**Drosophila melanogaster Dmel\CG3358 (Deoxyribonuclease TATDN1)**

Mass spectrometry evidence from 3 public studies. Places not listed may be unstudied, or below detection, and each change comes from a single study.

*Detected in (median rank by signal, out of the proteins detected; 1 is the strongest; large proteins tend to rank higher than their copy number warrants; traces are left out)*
  prepupa | no. 780 of 6900 (1 study)
  larva | no. 1500 of 5100 (2 studies, 530 to 2400)

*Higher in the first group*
  P. entomophila infection (16 h) vs uninfected, in dissected guts of adult male Drosophila melanogaster: 1.7-fold (n=5)
  P. entomophila infection (16 h) vs uninfected, in dissected guts of adult female Drosophila melanogaster: 1.8-fold (n=5)